CTHT_0038270 (Putative mRNA transport regulator (Mtr10) protein), Chaetomium thermophilum

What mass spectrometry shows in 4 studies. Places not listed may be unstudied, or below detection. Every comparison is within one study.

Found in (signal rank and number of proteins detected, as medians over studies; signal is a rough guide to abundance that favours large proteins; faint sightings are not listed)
  mycelium	no. 530 of 3700 (1 study)
  cultured cells	no. 770 of 5000 (1 study)

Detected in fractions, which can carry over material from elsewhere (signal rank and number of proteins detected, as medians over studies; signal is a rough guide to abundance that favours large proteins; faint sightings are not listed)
  cultured cells, high-molecular-weight SEC fractions	no. 840 of 3000 (1 study)

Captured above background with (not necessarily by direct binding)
  SND3-TwinStrep/CCDC47-FLAG pull-down vs wild-type control pull-down — anti-FLAG pull-downs from Chaetomium thermophilum membranes — 2.5-fold (n=4)